== SEC24A, Protein transport protein SEC24 A, Arabidopsis thaliana [Q9SFU0] ==

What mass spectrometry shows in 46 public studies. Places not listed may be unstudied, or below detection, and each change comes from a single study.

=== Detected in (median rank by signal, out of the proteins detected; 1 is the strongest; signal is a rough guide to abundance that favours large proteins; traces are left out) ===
- leaf epidermis [rank 510 of 3700 (1 study)]
- leaf epidermis (Arabidopsis thaliana with Fusarium graminearum) [rank 590 of 3600 (1 study)]
- root [rank 900 of 5700 (6 studies, 620 to 1500)]
- mature pollen [rank 1100 of 3700 (1 study)]
- seed [rank 1600 of 7800 (1 study)]
- cell suspension culture [rank 1300 of 4800 (1 study)]
- shoot [rank 1400 of 4400 (5 studies, 910 to 1800)]
- rosette [rank 1200 of 3100 (4 studies, 1100 to 1600)]
- whole plant [rank 1500 of 4600 (5 studies, 910 to 6400)]
- seedling [rank 1700 of 4700 (15 studies, middle half 1500 to 1900)]
- leaf [rank 1500 of 3000 (6 studies, 1100 to 2100)]
- cultured cells [rank 1800 of 3500 (3 studies, 770 to 2000)]

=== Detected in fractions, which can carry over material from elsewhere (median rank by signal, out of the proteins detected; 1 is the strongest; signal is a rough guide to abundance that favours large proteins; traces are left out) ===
- cultured cells, clathrin-coated vesicles [rank 740 of 3400 (1 study)]
- cell suspension culture, soluble fraction [rank 1600 of 6000 (1 study)]
- seed, monosomes [rank 1800 of 6300 (1 study)]
- seed, polysomes [rank 1800 of 6400 (1 study)]

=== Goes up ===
- 150 mM NaCl for 2 days vs untreated, in Col-0, in seedlings of Arabidopsis thaliana Col-0: 1.7x (n=3)

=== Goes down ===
- 24 h white light vs 0 h (etiolated), in whole seedlings of Arabidopsis thaliana Col-0 grown 3 days in the dark: 1.5x (n=3)
- 72 h white light vs 0 h (etiolated), in whole seedlings of Arabidopsis thaliana Col-0 grown 3 days in the dark: 1.6x (n=3)
- 96 h white light vs 0 h (etiolated), in whole seedlings of Arabidopsis thaliana Col-0 grown 3 days in the dark: 1.9x (n=3)
- carbon starvation vs control with carbon, in Arabidopsis thaliana Col-0 plants: 2.2x (n=4)

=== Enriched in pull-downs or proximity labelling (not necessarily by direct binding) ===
- PNET1-TurboID pull-down vs wild type, in streptavidin pull-downs of biotinylated proteins from 4-day-old Arabidopsis thaliana seedlings: quantified only in PNET1-TurboID (n=2)